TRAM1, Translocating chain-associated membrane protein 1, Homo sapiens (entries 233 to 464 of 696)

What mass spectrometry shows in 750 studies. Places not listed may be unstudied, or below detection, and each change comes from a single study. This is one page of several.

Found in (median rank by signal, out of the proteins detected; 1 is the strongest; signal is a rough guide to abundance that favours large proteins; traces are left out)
glioblastoma stem cells: no. 1800 of 2900 (2 studies, 1500 to 2000)
THP-1 cells: no. 2600 of 6200 (4 studies, 1700 to 4200)
EA.hy926 cells: no. 2900 of 7900 (2 studies, 2600 to 3200)
HEK293A cells: no. 2200 of 4400 (1 study)
MEL202 R625G-DEG cells: no. 2900 of 7900 (1 study)
jejunal mucosa: no. 2700 of 6400 (1 study)
THP-1 cells (Homo sapiens with Mycobacterium marinum): no. 1800 of 3100 (1 study)
mobilized peripheral blood CD34+ cells: no. 3000 of 8300 (1 study)
PC-3 and PC-3M cells: no. 1700 of 2600 (1 study)
OCI-AML3 cells: no. 2100 of 4100 (1 study)
breast: no. 2900 of 7300 (1 study)
HT-29 cells: no. 2900 of 7500 (5 studies, 480 to 4800)
KGN cells: no. 2100 of 4100 (3 studies, 2100 to 2700)
MRC-5 cells: no. 2600 of 5900 (1 study)
mesenchymal stem cells: no. 2300 of 4800 (4 studies, 380 to 3700)
HT-1080 cells: no. 3100 of 8500 (2 studies, 2800 to 3500)
LS1034 cells: no. 3000 of 7900 (1 study)
SaOS-2 cells: no. 2900 of 7000 (1 study)
DLD-1 cells: no. 2300 of 4600 (5 studies, 1300 to 3800)
ovarian tumor: no. 3000 of 7300 (3 studies, 2800 to 3800)
pancreatic duct-like organoids: no. 2200 of 4200 (1 study)
LGG275 astrocytoma cells: no. 2500 of 5300 (1 study)
TT cells: no. 3100 of 8100 (1 study)
Caki-1 cells: no. 2000 of 3400 (1 study)
NALM-6 cells: no. 3100 of 8100 (1 study)
sperm: no. 2900 of 6800 (2 studies, 2800 to 2900)
SK-BR-3 cells: no. 2300 of 4400 (2 studies, 2100 to 2500)
HFF cells infected with parasites (Toxoplasma gondii with Homo sapiens): no. 2200 of 4000 (1 study)
MDA-MB-231 cells: no. 2600 of 5600 (18 studies, middle half 2200 to 3400)
EGI-1 cells: no. 2700 of 5800 (1 study)
HUVEC-CS cells: no. 2700 of 5900 (1 study)
breast tumor: no. 2600 of 5400 (2 studies, 2400 to 2700)
lentoid bodies: no. 3300 of 8700 (1 study)
OV81.2 cells: no. 3000 of 7200 (1 study)
92-1 cells: no. 1900 of 2900 (1 study)
rectal cancer: no. 2200 of 4000 (1 study)
LM3 cells: no. 2600 of 5300 (1 study)
skin: no. 2200 of 3800 (2 studies, 1900 to 2500)
bone marrow plasma cells: no. 2200 of 3900 (1 study)
proximal tubular epithelial cells: no. 2800 of 6400 (1 study)
iPSC-derived astrocytes: no. 3000 of 6800 (4 studies, 1000 to 4700)
CD8+ CAR-T cells: no. 2900 of 6400 (1 study)
dermal fibroblasts: no. 2700 of 5800 (7 studies, 330 to 4300)
iPSC-derived cardiomyocytes: no. 3400 of 8800 (2 studies, 2000 to 4700)
kidney cortex: no. 2800 of 6200 (1 study)
U251 cells: no. 2600 of 5400 (3 studies, 2300 to 3700)
Hs 766T cells: no. 1900 of 2700 (1 study)
MDA-MB-468 cells: no. 3000 of 6700 (3 studies, 2700 to 4900)
colon mucosa: no. 2500 of 4600 (2 studies, 2300 to 2600)
lung adenocarcinoma cells: no. 3100 of 7100 (2 studies, 2900 to 3200)
skin organoid epidermis: no. 3100 of 7100 (1 study)
foreskin fibroblasts: no. 2600 of 5100 (2 studies, 1700 to 3600)
22Rv1 cells: no. 2800 of 5600 (4 studies, 1500 to 3100)
CD4+CCR6+ T cells: no. 2600 of 5000 (1 study)
3D bone model: no. 2100 of 3300 (1 study)
MRC-5 cells (Homo sapiens with Simian adenovirus Y25 with Severe acute respiratory syndrome coronavirus 2): no. 2800 of 5900 (1 study)
NCI-H660 cells: no. 3600 of 9500 (1 study)
anterior lens capsule: no. 2700 of 5500 (1 study)
T-REx-293 cells: no. 3100 of 7100 (2 studies, 3100 to 3200)
bladder cancer cell lines: no. 2600 of 4900 (1 study)
THP-1 macrophages: no. 2800 of 5500 (5 studies, 1500 to 3300)
ovarian clear cell carcinoma cells: no. 2900 of 6100 (1 study)
glioblastoma cells: no. 3200 of 7200 (3 studies, 1500 to 3900)
OMM2.3 cells: no. 2200 of 3300 (1 study)
HCT116 cells: no. 2900 of 6100 (20 studies, middle half 2500 to 3400)
MDA-MB-415 cells: no. 2400 of 4000 (1 study)
hTERT RPE-1 cells: no. 3200 of 7100 (3 studies, 1900 to 5400)
OVCAR-8 cells: no. 2900 of 6000 (1 study)
MEG-01 cells: no. 3200 of 7300 (2 studies, 3000 to 3500)
VCaP cells: no. 3200 of 7100 (1 study)
craniopharyngioma: no. 2300 of 3600 (1 study)
colon: no. 2500 of 4400 (5 studies, 1800 to 2700)
KG-1a cells: no. 3000 of 6000 (1 study)
PSN1 cells: no. 3600 of 8900 (1 study)
LP-1 cells: no. 3500 of 8100 (1 study)
ACHN cells: no. 2300 of 3400 (1 study)
HCC1937 cells: no. 2500 of 4100 (1 study)
RPMI-8226 cells: no. 3000 of 6200 (2 studies, 2700 to 3400)
substantia nigra: no. 2800 of 5200 (1 study)
intracellular in epithelial cells (Pseudomonas aeruginosa with Homo sapiens): no. 2500 of 4200 (1 study)
trophectoderm-like cells: no. 3600 of 8600 (1 study)
CD4+ T cells: no. 3400 of 7700 (2 studies, 2100 to 4700)
stem cell-derived cardiomyocyte aggregates: no. 2400 of 4000 (1 study)
K562 cells: no. 3400 of 7500 (10 studies, middle half 2800 to 3900)
SD-1 cells: no. 3000 of 5700 (1 study)
PL-21 cells: no. 3000 of 5700 (1 study)
MCF10A cells: no. 3300 of 7200 (5 studies, 2200 to 3800)
HEK293 cells: no. 3300 of 7100 (23 studies, middle half 2300 to 4100)
Merkel cell carcinoma xenograft tumor (Homo sapiens with Mus musculus): no. 4100 of 11000 (1 study)
iPSC-derived astrocytes (Homo sapiens with JC polyomavirus): no. 3400 of 7600 (1 study)
bone marrow mesenchymal progenitor cells: no. 2300 of 3500 (1 study)
RS4;11 cells: no. 3000 of 5800 (1 study)
patient-derived tumoroids: no. 3200 of 6600 (1 study)
CD34+ hematopoietic stem/progenitor cells: no. 3300 of 7000 (1 study)
jejunal enteroids: no. 3300 of 6700 (1 study)
thoracic aorta: no. 3300 of 6800 (1 study)
SNU-423 cells: no. 3300 of 6600 (1 study)
KMS-34 cells: no. 2700 of 4700 (1 study)
H460 cells: no. 3200 of 6500 (1 study)
iPSC-derived macrophages: no. 3200 of 6400 (2 studies, 1800 to 4700)
SW480 cells: no. 3600 of 7900 (5 studies, 2800 to 4400)
A549-ACE2 cells: no. 3000 of 5700 (3 studies, 880 to 3400)
intermediate monocytes: no. 2600 of 4100 (1 study)
MDA-MB-231-LM2 cells: no. 3000 of 5600 (1 study)
BT-549 cells: no. 3400 of 7000 (1 study)
1BR3-hTERT cells: no. 3500 of 7400 (1 study)
lung: no. 3000 of 5300 (6 studies, 1700 to 3300)
MM6 cells: no. 3100 of 5900 (1 study)
granulosa cells: no. 2900 of 5200 (2 studies, 2600 to 3300)
dental pulp stem cells: no. 2700 of 4400 (1 study)
A549-ACE2 cells (Homo sapiens with Severe acute respiratory syndrome coronavirus 2): no. 3100 of 5700 (3 studies, 890 to 3400)
Jurkat cells: no. 3400 of 6800 (9 studies, middle half 2400 to 4100)
adrenal gland: no. 3400 of 6900 (2 studies, 2700 to 4100)
iPSC-derived myoblasts: no. 3100 of 5700 (1 study)
HEK293T cells: no. 3400 of 6700 (18 studies, middle half 2800 to 3600)
AMO-1 cells: no. 3000 of 5300 (1 study)
urinary bladder: no. 2800 of 4600 (1 study)
ovarian carcinoma: no. 2800 of 4400 (1 study)
ML-2 cells: no. 3200 of 5800 (1 study)
germinal vesicle oocytes: no. 3200 of 6000 (1 study)
macrophages: no. 2600 of 3900 (1 study)
stem cell-derived cerebral organoids: no. 3100 of 5600 (1 study)
A375 cells: no. 3300 of 6000 (9 studies, middle half 2000 to 3600)
cardiac organoids: no. 3000 of 5000 (2 studies, 2200 to 3800)
acute myeloid leukemia cells: no. 2800 of 4300 (1 study)
GAMG cells: no. 3600 of 7000 (2 studies, 3200 to 3900)
AML cells: no. 3300 of 5800 (4 studies, 2700 to 4600)
synovial membrane: no. 3600 of 7000 (1 study)
coronary artery endothelial cells: no. 3000 of 4800 (1 study)
cortical organoids: no. 2700 of 4100 (2 studies, 2200 to 3300)
EOL-1 cells: no. 3300 of 5900 (1 study)
MCF-7 cells: no. 3700 of 7300 (12 studies, middle half 2600 to 4100)
melanoma: no. 3700 of 7400 (2 studies, 2900 to 4500)
valve interstitial cells: no. 3800 of 7600 (1 study)
KM12L4a cells: no. 3200 of 5600 (1 study)
transplanted colon organoids: no. 3600 of 6700 (1 study)
Ewing sarcoma cells: no. 3700 of 7300 (1 study)
retinal pigment epithelium: no. 3700 of 7100 (1 study)
SW620 cells: no. 3600 of 6800 (3 studies, 2900 to 3600)
LNCaP AI cells: no. 3600 of 6700 (1 study)
iPSC-derived midbrain dopaminergic neurons: no. 3600 of 6800 (2 studies, 3400 to 3800)
peripheral blood leukemia cells: no. 3300 of 5600 (3 studies, 3200 to 3300)
EBC-1 cells: no. 3700 of 7100 (1 study)
colorectal tumor: no. 3700 of 7000 (2 studies, 2700 to 4600)
induced pluripotent stem cells: no. 3900 of 7800 (9 studies, middle half 3000 to 5200)
myocardium: no. 3400 of 6000 (1 study)
GP2d cells: no. 3500 of 6200 (1 study)
oral squamous cell carcinoma: no. 3000 of 4600 (1 study)
HAP1 cells: no. 3800 of 7100 (5 studies, 3000 to 6600)
SH-SY5Y cells: no. 4100 of 8400 (7 studies, 2000 to 5800)
Panc-1 cells: no. 3800 of 7100 (4 studies, 2600 to 5100)
colon goblet cells: no. 3700 of 6800 (1 study)
pancreatic stellate cells: no. 2900 of 4200 (1 study)
urothelial cells: no. 3900 of 7500 (1 study)
MOLT-4 cells: no. 3500 of 6100 (1 study)
pluripotent stem cells: no. 3400 of 5600 (1 study)
NB1 cells: no. 4100 of 8300 (2 studies, 3700 to 4600)
SK-MEL-2 cells: no. 3700 of 6600 (1 study)
HepAD38 cells: no. 3000 of 4400 (1 study)
HEL cells: no. 3400 of 5500 (1 study)
osteosarcoma cells: no. 3800 of 7100 (1 study)
Burkitt lymphoma tumor: no. 3200 of 4900 (1 study)
Panc 10.05 cells: no. 3400 of 5500 (1 study)
giant cell tumor of bone cells: no. 3900 of 7000 (1 study)
colorectal adenoma: no. 3300 of 5200 (2 studies, 3100 to 3500)
urothelial cells (Homo sapiens with BK polyomavirus): no. 4000 of 7500 (1 study)
colorectal cancer organoids: no. 3700 of 6300 (2 studies, 3100 to 4200)
N/TERT keratinocytes: no. 3200 of 4700 (1 study)
iPSC-derived neural cells: no. 4200 of 8300 (1 study)
SK-N-BE(2)-C cells: no. 3200 of 4700 (1 study)
GSC456 glioblastoma stem cells: no. 3900 of 7000 (1 study)
LX-2 cells: no. 4000 of 7300 (2 studies, 3100 to 4900)
Mono-Mac-6 cells: no. 3600 of 6000 (1 study)
peripheral blood AML blasts: no. 3500 of 5500 (1 study)
dermal lymphatic endothelial cells: no. 3200 of 4600 (1 study)
cerebral organoids: no. 4100 of 7700 (2 studies, 3500 to 4700)
2-cell embryo: no. 3700 of 6100 (1 study)
Kasumi-1 cells: no. 3600 of 5900 (1 study)
pleura: no. 3500 of 5500 (1 study)
U-937 cells: no. 3800 of 6500 (2 studies, 3700 to 3900)
SNU-387 cells: no. 3700 of 6300 (2 studies, 2700 to 4800)
peripheral blood mononuclear cells: no. 3700 of 6300 (3 studies, 2800 to 3700)
PLB-985 cells: no. 3600 of 5900 (1 study)
ME-1 cells: no. 3600 of 5800 (1 study)
low-grade serous ovarian carcinoma cell lines: no. 3500 of 5500 (1 study)
cancer cell lines: no. 4000 of 6900 (2 studies, 3800 to 4100)
T47D cells: no. 3700 of 5900 (3 studies, 1900 to 3700)
A549-hACE2 cells (Homo sapiens with Severe acute respiratory syndrome coronavirus 2): no. 3900 of 6700 (1 study)
colon organoids: no. 4200 of 7500 (1 study)
A431 cells: no. 4300 of 7900 (3 studies, 2000 to 4400)
soleus muscle: no. 3700 of 5800 (1 study)
D283 Med cells: no. 4800 of 9600 (1 study)
HMC3 cells: no. 4400 of 8100 (2 studies, 4300 to 4400)
mammary xenograft tumor (Homo sapiens with Mus musculus): no. 4400 of 8100 (1 study)
HMy2.C1R cells: no. 4300 of 7700 (1 study)
neutrophils: no. 3500 of 5000 (1 study)
neural stem cells: no. 4500 of 8400 (2 studies, 3400 to 5700)
A549-hACE2 cells: no. 4000 of 6700 (1 study)
UT-7 cells: no. 3800 of 5900 (1 study)
NCI-H1568 cells: no. 4200 of 7200 (1 study)
HCCLM3 cells: no. 3800 of 5800 (1 study)
midbrain organoids: no. 3900 of 6300 (1 study)
LM2 cells: no. 4200 of 7100 (1 study)
enteroids: no. 4000 of 6300 (1 study)
embryonic stem cells: no. 4500 of 8100 (4 studies, 2000 to 6600)
AsPC-1 cells: no. 4100 of 6700 (1 study)
hESC-derived organoids: no. 4300 of 7200 (1 study)
organotypic epidermis: no. 4100 of 6700 (1 study)
SKOV3-IP1 cells: no. 4000 of 6300 (1 study)
T-ALL cells: no. 4400 of 7500 (1 study)
iPSC-derived cardiac cells: no. 4200 of 6800 (1 study)
renal proximal tubular epithelial cells: no. 4400 of 7500 (1 study)
NCI-H2030 cells: no. 4100 of 6500 (2 studies, 2800 to 5400)
SIG-M5 cells: no. 3900 of 5800 (1 study)
HEL92.1.7 cells: no. 4000 of 5800 (1 study)
HFFF2 cells: no. 4300 of 6700 (1 study)
renal proximal tubular epithelial cells (Homo sapiens with BK polyomavirus): no. 4600 of 7500 (1 study)
Mast97 cells: no. 5000 of 8700 (1 study)
kidney tubulointerstitium: no. 4400 of 6800 (1 study)
LPS141 cells: no. 4400 of 6600 (1 study)
iPSC-derived retinal pigment epithelium: no. 4800 of 7600 (1 study)
HFFF-TERT fibroblasts (Homo sapiens with human cytomegalovirus): no. 4700 of 7300 (1 study)
MAST109 cells: no. 5200 of 8700 (1 study)
SW1990 cells: no. 4800 of 7000 (1 study)
pancreatic neuroendocrine neoplasm: no. 4800 of 7000 (1 study)
embryoid bodies: no. 4900 of 7200 (1 study)
iPSC-derived dopaminergic neurons: no. 5400 of 8800 (1 study)
iPSC-derived neuronal cells: no. 5100 of 7600 (1 study)
KCNR cells: no. 5500 of 8700 (1 study)
OCI-Ly1 cells: no. 5300 of 7900 (1 study)
induced neurons: no. 5600 of 8700 (2 studies, 4400 to 6800)
lymphoma cell lines: no. 5800 of 9100 (1 study)